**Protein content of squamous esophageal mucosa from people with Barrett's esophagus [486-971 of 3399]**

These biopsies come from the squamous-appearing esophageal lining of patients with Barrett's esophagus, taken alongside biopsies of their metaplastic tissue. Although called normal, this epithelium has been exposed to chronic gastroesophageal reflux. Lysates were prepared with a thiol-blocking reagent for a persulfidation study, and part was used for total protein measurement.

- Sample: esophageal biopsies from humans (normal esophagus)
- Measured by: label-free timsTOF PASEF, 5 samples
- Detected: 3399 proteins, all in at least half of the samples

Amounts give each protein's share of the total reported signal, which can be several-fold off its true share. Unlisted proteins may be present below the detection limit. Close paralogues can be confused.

rank	symbol	description	abundance (ppm)
486	ARPC3	Actin-related protein 2/3 complex subunit 3	340
487	MCM4	DNA replication licensing factor MCM4	340
488	EPN2	Epsin-2	340
489	SNX2	Sorting nexin-2	340
490	LMOD1	Leiomodin-1	340
491	ZNF469	Zinc finger protein 469	340
492	KLK13	Kallikrein-13	340
493	GSTK1	Glutathione S-transferase kappa 1	340
494	UBE2N	Ubiquitin-conjugating enzyme E2 N	330
495	RPL32	Large ribosomal subunit protein eL32	330
496	CHMP4B	Charged multivesicular body protein 4b	330
497	EWSR1	RNA-binding protein EWS	330
498	CCT3	T-complex protein 1 subunit gamma	330
499	AKR1B10	Aldo-keto reductase family 1 member B10	330
500	CAPN1	Calpain-1 catalytic subunit	330
501	CNN3	Calponin-3	330
502	TNS1	Tensin-1	330
503	ECHDC2	Enoyl-CoA hydratase domain-containing protein 2, mitochondrial	330
504	MOGS	Mannosyl-oligosaccharide glucosidase	330
505	COX6C	Cytochrome c oxidase subunit 6C	330
506	CSPG4	Chondroitin sulfate proteoglycan 4	320
507	SNRPD2	Small nuclear ribonucleoprotein Sm D2	320
508	EIF2S1	Eukaryotic translation initiation factor 2 subunit 1	320
509	RPL28	Large ribosomal subunit protein eL28	320
510	NSFL1C	NSFL1 cofactor p47	320
511	FGFBP1	Fibroblast growth factor-binding protein 1	320
512	ETFB	Electron transfer flavoprotein subunit beta	320
513	TNXB	Tenascin-X	320
514	PCBP2	Poly(rC)-binding protein 2	320
515	HEBP2	Heme-binding protein 2	320
516	KBTBD11	Kelch repeat and BTB domain-containing protein 11	320
517	IARS2	Isoleucine--tRNA ligase, mitochondrial	320
518	ILK	Scaffold protein ILK	320
519	ACADVL	Very long-chain specific acyl-CoA dehydrogenase, mitochondrial	320
520	CCT4	T-complex protein 1 subunit delta	320
521	HSPA2	Heat shock-related 70 kDa protein 2	320
522	SF3B3	Splicing factor 3B subunit 3	320
523	ANXA4	Annexin A4	310
524	RBM3	RNA-binding protein 3	310
525	APOB	Apolipoprotein B-100	310
526	HMGCL	Hydroxymethylglutaryl-CoA lyase, mitochondrial	310
527	RPS26	Small ribosomal subunit protein eS26	310
528	MATN2	Matrilin-2	310
529	HSPA1L	Heat shock 70 kDa protein 1-like	310
530	SQOR	Sulfide:quinone oxidoreductase, mitochondrial	310
531	RAB6A	Ras-related protein Rab-6A	310
532	SLC9A1	Sodium/hydrogen exchanger 1	310
533	CS	Citrate synthase, mitochondrial	310
534	HNRNPAB	Heterogeneous nuclear ribonucleoprotein A/B	310
535	A2M	Alpha-2-macroglobulin	310
536	YARS1	Tyrosine--tRNA ligase, cytoplasmic	310
537	PPP1R1B	Protein phosphatase 1 regulatory subunit 1B	310
538	TRIM28	Transcription intermediary factor 1-beta	300
539	TJP2	Tight junction protein 2	300
540	HDGF	Hepatoma-derived growth factor	300
541	LMO7	LIM domain only protein 7	300
542	CTNNB1	Catenin beta-1	300
543	HNRNPH1	Heterogeneous nuclear ribonucleoprotein H	300
544	PRKCSH	Glucosidase 2 subunit beta	300
545	GANAB	Neutral alpha-glucosidase AB	300
546	IGHM	Immunoglobulin heavy constant mu	300
547	SRSF1	Serine/arginine-rich splicing factor 1	300
548	TOM1	Target of Myb1 membrane trafficking protein	300
549	SMC1A	Structural maintenance of chromosomes protein 1A	300
550	HNRNPF	Heterogeneous nuclear ribonucleoprotein F	300
551	STXBP2	Syntaxin-binding protein 2	300
552	SERPINB9	Serpin B9	300
553	TGFBI	Transforming growth factor-beta-induced protein ig-h3	290
554	GTF2I	General transcription factor II-I	290
555	ALDH2	Aldehyde dehydrogenase, mitochondrial	290
556	PYCARD	Apoptosis-associated speck-like protein containing a CARD	290
557	H2AZ2	Histone H2A.V	290
558	CTNNA2	Catenin alpha-2	290
559	SARG	Specifically androgen-regulated gene protein	290
560	DSC3	Desmocollin-3	290
561	SRP14	Signal recognition particle 14 kDa protein	290
562	ETFA	Electron transfer flavoprotein subunit alpha, mitochondrial	290
563	HSPA4	Heat shock 70 kDa protein 4	290
564	ATP2A2	Sarcoplasmic/endoplasmic reticulum calcium ATPase 2	290
565	STIP1	Stress-induced-phosphoprotein 1	290
566	CPSF7	Cleavage and polyadenylation specificity factor subunit 7	290
567	LGALS4	Galectin-4	290
568	RAB1B	Ras-related protein Rab-1B	290
569	COL15A1	Collagen alpha-1(XV) chain	290
570	UFM1	Ubiquitin-fold modifier 1	290
571	FCGBP	IgGFc-binding protein	290
572	SERPINB6	Serpin B6	290
573	IDH1	Isocitrate dehydrogenase [NADP] cytoplasmic	290
574	ACO2	Aconitate hydratase, mitochondrial	290
575	VPS18	Vacuolar protein sorting-associated protein 18 homolog	290
576	ARCN1	Coatomer subunit delta	290
577	EIF3D	Eukaryotic translation initiation factor 3 subunit D	290
578	SERPINB2	Plasminogen activator inhibitor 2	280
579	PDIA4	Protein disulfide-isomerase A4	280
580	ACIN1	Apoptotic chromatin condensation inducer in the nucleus	280
581	PABPC1	Polyadenylate-binding protein 1	280
582	ECH1	Delta(3,5)-Delta(2,4)-dienoyl-CoA isomerase, mitochondrial	280
583	TPD52L2	Tumor protein D54	280
584	SEPTIN2	Septin-2	280
585	BCAP31	B-cell receptor-associated protein 31	280
586	CDC42	Cell division control protein 42 homolog	280
587	POGLUT3	Protein O-glucosyltransferase 3	280
588	BICDL2	BICD family-like cargo adapter 2	280
589	NIPSNAP1	Protein NipSnap homolog 1	280
590	RPS9	Small ribosomal subunit protein uS4	280
591	MSN	Moesin	280
592	RPL10	Large ribosomal subunit protein uL16	280
593	RPS5	Small ribosomal subunit protein uS7	280
594	ANXA3	Annexin A3	270
595	DSG1	Desmoglein-1	270
596	TXNL1	Thioredoxin-like protein 1	270
597	RPN1	Dolichyl-diphosphooligosaccharide--protein glycosyltransferase subunit 1	270
598	RPL27A	Large ribosomal subunit protein uL15	270
599	EDF1	Endothelial differentiation-related factor 1	270
600	PSMD4	26S proteasome non-ATPase regulatory subunit 4	270
601	EFL1	Elongation factor-like GTPase 1	270
602	TGFB1I1	Transforming growth factor beta-1-induced transcript 1 protein	270
603	VPS4B	Vacuolar protein sorting-associated protein 4B	270
604	NAP1L1	Nucleosome assembly protein 1-like 1	270
605	TIMM44	Mitochondrial import inner membrane translocase subunit TIM44	270
606	EIF4A3	Eukaryotic initiation factor 4A-III	270
607	EHD2	EH domain-containing protein 2	270
608	BAG6	Large proline-rich protein BAG6	270
609	GOLGA5	Golgin subfamily A member 5	270
610	DAZAP1	DAZ-associated protein 1	260
611	MYO5C	Unconventional myosin-Vc	260
612	ALCAM	CD166 antigen	260
613	MATR3	Matrin-3	260
614	TAF15	TATA-binding protein-associated factor 2N	260
615	RP1	Oxygen-regulated protein 1	260
616	S100A6	Protein S100-A6	260
617	PITPNB	Phosphatidylinositol transfer protein beta isoform	260
618	PHGDH	D-3-phosphoglycerate dehydrogenase	260
619	DNAJC13	DnaJ homolog subfamily C member 13	260
620	MVP	Major vault protein	260
621	ABI3BP	Target of Nesh-SH3	260
622	ACAT1	Acetyl-CoA acetyltransferase, mitochondrial	260
623	HOOK3	Protein Hook homolog 3	260
624	FUS	RNA-binding protein FUS	260
625	SPTAN1	Spectrin alpha chain, non-erythrocytic 1	260
626	ARHGEF16	Rho guanine nucleotide exchange factor 16	260
627	ALDH4A1	Delta-1-pyrroline-5-carboxylate dehydrogenase, mitochondrial	250
628	PRDX3	Thioredoxin-dependent peroxide reductase, mitochondrial	250
629	RAB14	Ras-related protein Rab-14	250
630	LCN2	Neutrophil gelatinase-associated lipocalin	250
631	GIPC1	PDZ domain-containing protein GIPC1	250
632	KARS1	Lysine--tRNA ligase	250
633	CBX3	Chromobox protein homolog 3	250
634	ANXA13	Annexin A13	250
635	YWHAH	14-3-3 protein eta	250
636	DNPEP	Aspartyl aminopeptidase	250
637	WDR1	WD repeat-containing protein 1	250
638	CCT7	T-complex protein 1 subunit eta	250
639	KHSRP	Far upstream element-binding protein 2	250
640	RPL9	Large ribosomal subunit protein uL6	250
641	OBSCN	Obscurin	250
642	DDX60	Probable ATP-dependent RNA helicase DDX60	250
643	DPP3	Dipeptidyl peptidase 3	250
644	CDC37	Hsp90 co-chaperone Cdc37	250
645	ANXA10	Annexin A10	250
646	XRCC5	X-ray repair cross-complementing protein 5	250
647	DLST	Dihydrolipoyllysine-residue succinyltransferase component of 2-oxoglutarate dehydrogenase complex, mitochondrial	250
648	SUB1	Activated RNA polymerase II transcriptional coactivator p15	250
649	RAB2A	Ras-related protein Rab-2A	250
650	HEPH	Hephaestin	250
651	SNRPE	Small nuclear ribonucleoprotein E	250
652	EIF3A	Eukaryotic translation initiation factor 3 subunit A	250
653	SYNPO2	Synaptopodin-2	240
654	MYO1B	Unconventional myosin-Ib	240
655	CNDP2	Cytosolic non-specific dipeptidase	240
656	ADD1	Alpha-adducin	240
657	POSTN	Periostin	240
658	SIK3	Serine/threonine-protein kinase SIK3	240
659	EIF3G	Eukaryotic translation initiation factor 3 subunit G	240
660	LMNB2	Lamin-B2	240
661	ILF2	Interleukin enhancer-binding factor 2	240
662	EIF4B	Eukaryotic translation initiation factor 4B	240
663	GOLM1	Golgi membrane protein 1	240
664	AGRN	Agrin	240
665	RANBP3	Ran-binding protein 3	240
666	ANXA11	Annexin A11	240
667	HNMT	Histamine N-methyltransferase	240
668	HSD17B4	Peroxisomal multifunctional enzyme type 2	240
669	CAPN2	Calpain-2 catalytic subunit	240
670	SLC12A2	Solute carrier family 12 member 2	240
671	ARPC5L	Actin-related protein 2/3 complex subunit 5-like protein	240
672	COL6A2	Collagen alpha-2(VI) chain	230
673	STOML2	Stomatin-like protein 2, mitochondrial	230
674	AHCY	Adenosylhomocysteinase	230
675	SERPINA3	Alpha-1-antichymotrypsin	230
676	SPTA1	Spectrin alpha chain, erythrocytic 1	230
677	RNPEP	Aminopeptidase B	230
678	RAB5C	Ras-related protein Rab-5C	230
679	SBDS	Ribosome maturation protein SBDS	230
680	LTA4H	Leukotriene A-4 hydrolase	230
681	PGM2	Phosphopentomutase	230
682	PSME2	Proteasome activator complex subunit 2	230
683	SH3BGRL	Adapter SH3BGRL	230
684	NNT	NAD(P) transhydrogenase, mitochondrial	230
685	EPRS1	Bifunctional glutamate/proline--tRNA ligase	230
686	CCDC6	Coiled-coil domain-containing protein 6	230
687	MYH11	Myosin-11	230
688	MAPK1	Mitogen-activated protein kinase 1	230
689	PSMD2	26S proteasome non-ATPase regulatory subunit 2	230
690	PDLIM2	PDZ and LIM domain protein 2	230
691	KHDRBS1	KH domain-containing, RNA-binding, signal transduction-associated protein 1	230
692	NQO1	NAD(P)H dehydrogenase [quinone] 1	230
693	PDLIM5	PDZ and LIM domain protein 5	230
694	PSMC3	26S proteasome regulatory subunit 6A	220
695	ARPC5	Actin-related protein 2/3 complex subunit 5	220
696	FKBP15	FK506-binding protein 15	220
697	SLC25A11	Mitochondrial 2-oxoglutarate/malate carrier protein	220
698	CCT5	T-complex protein 1 subunit epsilon	220
699	DDX17	Probable ATP-dependent RNA helicase DDX17	220
700	LASP1	LIM and SH3 domain protein 1	220
701	CNTRL	Centriolin	220
702	NARS1	Asparagine--tRNA ligase, cytoplasmic	220
703	DCTN2	Dynactin subunit 2	220
704	PSMC1	26S proteasome regulatory subunit 4	220
705	HDLBP	Vigilin	220
706	SNRPD3	Small nuclear ribonucleoprotein Sm D3	220
707	MAPRE1	Microtubule-associated protein RP/EB family member 1	220
708	PSMA2	Proteasome subunit alpha type-2	220
709	CTSB	Cathepsin B	220
710	COX7A2	Cytochrome c oxidase subunit 7A2, mitochondrial	220
711	H1-1	Histone H1.1	220
712	USP5	Ubiquitin carboxyl-terminal hydrolase 5	220
713	PPP1R13L	RelA-associated inhibitor	220
714	UBE2L3	Ubiquitin-conjugating enzyme E2 L3	220
715	CPNE3	Copine-3	220
716	ARID1A	AT-rich interactive domain-containing protein 1A	220
717	PFKP	ATP-dependent 6-phosphofructokinase, platelet type	220
718	NUMB	Protein numb homolog	220
719	KCTD12	BTB/POZ domain-containing protein KCTD12	210
720	FOXK1	Forkhead box protein K1	210
721	CORO1C	Coronin-1C	210
722	G3BP1	Ras GTPase-activating protein-binding protein 1	210
723	EHBP1L1	EH domain-binding protein 1-like protein 1	210
724	NOP14	Nucleolar protein 14	210
725	NID1	Nidogen-1	210
726	SUPT16H	FACT complex subunit SPT16	210
727	FARSB	Phenylalanine--tRNA ligase beta subunit	210
728	ATP5MG	ATP synthase F(0) complex subunit g, mitochondrial	210
729	FUBP1	Far upstream element-binding protein 1	210
730	S100A4	Protein S100-A4	210
731	HNRNPH3	Heterogeneous nuclear ribonucleoprotein H3	210
732	ATP6V1E1	V-type proton ATPase subunit E 1	210
733	CAVIN1	Caveolae-associated protein 1	210
734	KRT83	Keratin, type II cuticular Hb3	210
735	GSR	Glutathione reductase, mitochondrial	210
736	DCN	Decorin	210
737	TOLLIP	Toll-interacting protein	210
738	DCTN4	Dynactin subunit 4	210
739	ALDH3A2	Aldehyde dehydrogenase family 3 member A2	210
740	PGLS	6-phosphogluconolactonase	210
741	TRA2B	Transformer-2 protein homolog beta	210
742	EPPK1	Epiplakin	200
743	HK1	Hexokinase-1	200
744	PNP	Purine nucleoside phosphorylase	200
745	EIF6	Eukaryotic translation initiation factor 6	200
746	PAICS	Bifunctional phosphoribosylaminoimidazole carboxylase/phosphoribosylaminoimidazole succinocarboxamide synthetase	200
747	FRMPD1	FERM and PDZ domain-containing protein 1	200
748	BAIAP2	BAR/IMD domain-containing adapter protein 2	200
749	COPB1	Coatomer subunit beta	200
750	CAPRIN1	Caprin-1	200
751	UGDH	UDP-glucose 6-dehydrogenase	200
752	SRP9	Signal recognition particle 9 kDa protein	200
753	UQCRC1	Cytochrome b-c1 complex subunit 1, mitochondrial	200
754	AKAP9	A-kinase anchor protein 9	200
755	CPT2	Carnitine O-palmitoyltransferase 2, mitochondrial	200
756	ATP6V1G1	V-type proton ATPase subunit G 1	200
757	COL17A1	Collagen alpha-1(XVII) chain	200
758	SF3B2	Splicing factor 3B subunit 2	200
759	PDXDC1	Pyridoxal-dependent decarboxylase domain-containing protein 1	200
760	PLEC	Plectin	200
761	ME2	NAD-dependent malic enzyme, mitochondrial	200
762	DYNC1H1	Cytoplasmic dynein 1 heavy chain 1	200
763	CAD	Multifunctional protein CAD	200
764	PDAP1	28 kDa heat- and acid-stable phosphoprotein	190
765	CAV1	Caveolin-1	190
766	TNKS1BP1	182 kDa tankyrase-1-binding protein	190
767	GOT2	Aspartate aminotransferase, mitochondrial	190
768	TXNDC5	Thioredoxin domain-containing protein 5	190
769	RPS23	Small ribosomal subunit protein uS12	190
770	SSR1	Translocon-associated protein subunit alpha	190
771	CLINT1	Clathrin interactor 1	190
772	UBE2K	Ubiquitin-conjugating enzyme E2 K	190
773	RANBP1	Ran-specific GTPase-activating protein	190
774	ABLIM1	Actin-binding LIM protein 1	190
775	TUBA4A	Tubulin alpha-4A chain	190
776	VAPA	Vesicle-associated membrane protein-associated protein A	190
777	DDX5	Probable ATP-dependent RNA helicase DDX5	190
778	PPP1R7	Protein phosphatase 1 regulatory subunit 7	190
779	FAU	Ubiquitin-like FUBI-ribosomal protein eS30 fusion protein	190
780	ABI1	Abl interactor 1	190
781	PRKAR2A	cAMP-dependent protein kinase type II-alpha regulatory subunit	190
782	RPL30	Large ribosomal subunit protein eL30	190
783	TYMP	Thymidine phosphorylase	190
784	GLUD1	Glutamate dehydrogenase 1, mitochondrial	190
785	DYNC1I2	Cytoplasmic dynein 1 intermediate chain 2	190
786	SARNP	SAP domain-containing ribonucleoprotein	190
787	EEA1	Early endosome antigen 1	190
788	HADHB	Trifunctional enzyme subunit beta, mitochondrial	190
789	TRIM16	Tripartite motif-containing protein 16	190
790	C6orf132	Uncharacterized protein C6orf132	190
791	IMPDH2	Inosine-5'-monophosphate dehydrogenase 2	190
792	PSMA1	Proteasome subunit alpha type-1	190
793	ACTR2	Actin-related protein 2	190
794	CUL3	Cullin-3	190
795	ITIH2	Inter-alpha-trypsin inhibitor heavy chain H2	190
796	ACTBL2	Beta-actin-like protein 2	190
797	FABP2	Fatty acid-binding protein, intestinal	190
798	SOD2	Superoxide dismutase [Mn], mitochondrial	190
799	VTI1B	Vesicle transport through interaction with t-SNAREs homolog 1B	190
800	SCIN	Scinderin	190
801	FAM162A	Protein FAM162A	180
802	SEC31A	Protein transport protein Sec31A	180
803	AK2	Adenylate kinase 2, mitochondrial	180
804	NAP1L4	Nucleosome assembly protein 1-like 4	180
805	TOMM22	Mitochondrial import receptor subunit TOM22 homolog	180
806	PSMC2	26S proteasome regulatory subunit 7	180
807	PDHB	Pyruvate dehydrogenase E1 component subunit beta, mitochondrial	180
808	RPN2	Dolichyl-diphosphooligosaccharide--protein glycosyltransferase subunit 2	180
809	SEC11C	Signal peptidase complex catalytic subunit SEC11C	180
810	RNF40	E3 ubiquitin-protein ligase BRE1B	180
811	DNAJC9	DnaJ homolog subfamily C member 9	180
812	CRIP2	Cysteine-rich protein 2	180
813	PDLIM3	PDZ and LIM domain protein 3	180
814	EIF1AX	Eukaryotic translation initiation factor 1A, X-chromosomal	180
815	LAMA2	Laminin subunit alpha-2	180
816	TPD52	Tumor protein D52	180
817	HUWE1	E3 ubiquitin-protein ligase HUWE1	180
818	WASF2	Actin-binding protein WASF2	180
819	CNN2	Calponin-2	180
820	RAB1A	Ras-related protein Rab-1A	180
821	GPD1	Glycerol-3-phosphate dehydrogenase [NAD(+)], cytoplasmic	180
822	VTA1	Vacuolar protein sorting-associated protein VTA1 homolog	180
823	TJP1	Tight junction protein 1	180
824	ACTR3	Actin-related protein 3	180
825	DPYSL3	Dihydropyrimidinase-related protein 3	180
826	PRXL2A	Peroxiredoxin-like 2A	180
827	CWF19L1	CWF19-like protein 1	180
828	PHLDB3	Pleckstrin homology-like domain family B member 3	180
829	CCT6B	T-complex protein 1 subunit zeta-2	180
830	ALDH18A1	Delta-1-pyrroline-5-carboxylate synthase	170
831	BAG3	BAG family molecular chaperone regulator 3	170
832	MYD88	Myeloid differentiation primary response protein MyD88	170
833	BTF3L4	Transcription factor BTF3 homolog 4	170
834	ETFDH	Electron transfer flavoprotein-ubiquinone oxidoreductase, mitochondrial	170
835	THUMPD1	THUMP domain-containing protein 1	170
836	RPL35A	Large ribosomal subunit protein eL33	170
837	HLA-A	HLA class I histocompatibility antigen, A alpha chain	170
838	MYO5B	Unconventional myosin-Vb	170
839	OLA1	Obg-like ATPase 1	170
840	PSMB6	Proteasome subunit beta type-6	170
841	HP1BP3	Heterochromatin protein 1-binding protein 3	170
842	DDB1	DNA damage-binding protein 1	170
843	RHOA	Transforming protein RhoA	170
844	ARPC2	Actin-related protein 2/3 complex subunit 2	170
845	CD44	CD44 antigen	170
846	ACAA1	3-ketoacyl-CoA thiolase, peroxisomal	170
847	ATP1B3	Sodium/potassium-transporting ATPase subunit beta-3	170
848	USO1	General vesicular transport factor p115	170
849	CEACAM5	Cell adhesion molecule CEACAM5	170
850	ERP44	Endoplasmic reticulum resident protein 44	170
851	CYB5R3	NADH-cytochrome b5 reductase 3	170
852	SHROOM3	Protein Shroom3	170
853	FARSA	Phenylalanine--tRNA ligase alpha subunit	170
854	PGA3	Pepsin A-3	170
855	FN1	Fibronectin	170
856	SEC22B	Vesicle-trafficking protein SEC22b	170
857	MSH2	DNA mismatch repair protein Msh2	170
858	NDRG2	Protein NDRG2	170
859	EIF2S2	Eukaryotic translation initiation factor 2 subunit 2	170
860	TARS1	Threonine--tRNA ligase 1, cytoplasmic	170
861	CLU	Clusterin	170
862	LUC7L2	Putative RNA-binding protein Luc7-like 2	170
863	NEB	Nebulin	170
864	SH3KBP1	SH3 domain-containing kinase-binding protein 1	170
865	ACADS	Short-chain specific acyl-CoA dehydrogenase, mitochondrial	170
866	SUGT1	Protein SGT1 homolog	170
867	TST	Thiosulfate sulfurtransferase	170
868	PPA1	Inorganic pyrophosphatase	170
869	GFPT1	Glutamine--fructose-6-phosphate aminotransferase [isomerizing] 1	170
870	PLEKHA7	Pleckstrin homology domain-containing family A member 7	170
871	MVB12A	Multivesicular body subunit 12A	170
872	IGHG4	Immunoglobulin heavy constant gamma 4	170
873	EIF3C	Eukaryotic translation initiation factor 3 subunit C	170
874	SRP54	Signal recognition particle subunit SRP54	170
875	DDOST	Dolichyl-diphosphooligosaccharide--protein glycosyltransferase 48 kDa subunit	170
876	PDHX	Pyruvate dehydrogenase protein X component, mitochondrial	170
877	ITIH4	Inter-alpha-trypsin inhibitor heavy chain H4	170
878	ADRM1	Proteasomal ubiquitin receptor ADRM1	170
879	NDUFS1	NADH-ubiquinone oxidoreductase 75 kDa subunit, mitochondrial	160
880	DCTN1	Dynactin subunit 1	160
881	TOMM70	Mitochondrial import receptor subunit TOM70	160
882	LRP1	Prolow-density lipoprotein receptor-related protein 1	160
883	COPG1	Coatomer subunit gamma-1	160
884	VSIG10L	V-set and immunoglobulin domain-containing protein 10-like	160
885	RANBP2	E3 SUMO-protein ligase RanBP2	160
886	PITPNA	Phosphatidylinositol transfer protein alpha isoform	160
887	EIF3B	Eukaryotic translation initiation factor 3 subunit B	160
888	PTGR1	Prostaglandin reductase 1	160
889	MRPL24	Large ribosomal subunit protein uL24m	160
890	RALA	Ras-related protein Ral-A	160
891	CNN1	Calponin-1	160
892	GYG1	Glycogenin-1	160
893	GSTO1	Glutathione S-transferase omega-1	160
894	OSBP	Oxysterol-binding protein 1	160
895	F2	Prothrombin	160
896	NOP2	28S rRNA (cytosine(4447)-C(5))-methyltransferase	160
897	CIRBP	Cold-inducible RNA-binding protein	160
898	MARCKS	Myristoylated alanine-rich C-kinase substrate	160
899	ACBD5	Acyl-CoA-binding domain-containing protein 5	160
900	LRRFIP1	Leucine-rich repeat flightless-interacting protein 1	160
901	BPIFB1	BPI fold-containing family B member 1	160
902	REL	Proto-oncogene c-Rel	160
903	GOLGB1	Golgin subfamily B member 1	160
904	MTPN	Myotrophin	160
905	ABCE1	ATP-binding cassette sub-family E member 1	160
906	RUVBL2	RuvB-like 2	160
907	LCP1	Plastin-2	160
908	RUVBL1	RuvB-like 1	160
909	ANXA8L1	Annexin A8-like protein 1	160
910	RAB5B	Ras-related protein Rab-5B	160
911	COL1A2	Collagen alpha-2(I) chain	150
912	NAPA	Alpha-soluble NSF attachment protein	150
913	ENTPD5	Nucleoside diphosphate phosphatase ENTPD5	150
914	DECR1	2,4-dienoyl-CoA reductase [(3E)-enoyl-CoA-producing], mitochondrial	150
915	NDUFA13	NADH dehydrogenase [ubiquinone] 1 alpha subcomplex subunit 13	150
916	SRSF7	Serine/arginine-rich splicing factor 7	150
917	PAPSS2	Bifunctional 3'-phosphoadenosine 5'-phosphosulfate synthase 2	150
918	SSB	Lupus La protein	150
919	H1-10	Histone H1.10	150
920	CUL1	Cullin-1	150
921	LUM	Lumican	150
922	AP3B1	AP-3 complex subunit beta-1	150
923	PCYOX1	Prenylcysteine oxidase 1	150
924	POF1B	Protein POF1B	150
925	MTDH	Protein LYRIC	150
926	IQGAP2	Ras GTPase-activating-like protein IQGAP2	150
927	PIGR	Polymeric immunoglobulin receptor	150
928	SCFD1	Sec1 family domain-containing protein 1	150
929	PREB	Guanine nucleotide-exchange factor SEC12	150
930	RARS1	Arginine--tRNA ligase, cytoplasmic	150
931	RSU1	Ras suppressor protein 1	150
932	PZP	Pregnancy zone protein	150
933	SH3GL1	Endophilin-A2	150
934	SPINT1	Kunitz-type protease inhibitor 1	150
935	DYNLRB1	Dynein light chain roadblock-type 1	150
936	BCAS1	Breast carcinoma-amplified sequence 1	150
937	PSMA5	Proteasome subunit alpha type-5	150
938	CHMP2A	Charged multivesicular body protein 2a	150
939	PLEKHA6	Pleckstrin homology domain-containing family A member 6	150
940	ADD3	Gamma-adducin	150
941	NES	Nestin	150
942	SUCLA2	Succinate--CoA ligase [ADP-forming] subunit beta, mitochondrial	150
943	OTUB1	Ubiquitin thioesterase OTUB1	150
944	CAND1	Cullin-associated NEDD8-dissociated protein 1	150
945	TRIM47	E3 ubiquitin-protein ligase TRIM47	150
946	GLDC	Glycine dehydrogenase (decarboxylating), mitochondrial	150
947	CD2AP	CD2-associated protein	150
948	ACTN1	Alpha-actinin-1	150
949	LETM1	Mitochondrial proton/calcium exchanger protein	150
950	LIPF	Gastric triacylglycerol lipase	150
951	NDUFA2	NADH dehydrogenase [ubiquinone] 1 alpha subcomplex subunit 2	150
952	HSD17B12	Very-long-chain 3-oxoacyl-CoA reductase	150
953	KRT73	Keratin, type II cytoskeletal 73	150
954	PSMB4	Proteasome subunit beta type-4	150
955	NPEPPS	Puromycin-sensitive aminopeptidase	150
956	RNH1	Ribonuclease inhibitor	150
957	AKR1A1	Aldo-keto reductase family 1 member A1	150
958	PGRMC2	Membrane-associated progesterone receptor component 2	150
959	SRPRA	Signal recognition particle receptor subunit alpha	150
960	SEPTIN7	Septin-7	150
961	ELAVL1	ELAV-like protein 1	150
962	ACAA2	3-ketoacyl-CoA thiolase, mitochondrial	150
963	EPS8L3	Epidermal growth factor receptor kinase substrate 8-like protein 3	150
964	RALY	RNA-binding protein Raly	150
965	PADI1	Protein-arginine deiminase type-1	150
966	DDX3X	ATP-dependent RNA helicase DDX3X	150
967	APEH	Acylamino-acid-releasing enzyme	150
968	CORO1A	Coronin-1A	150
969	GCG	Pro-glucagon	150
970	CES1	Liver carboxylesterase 1	140
971	TPSAB1	Tryptase alpha/beta-1	140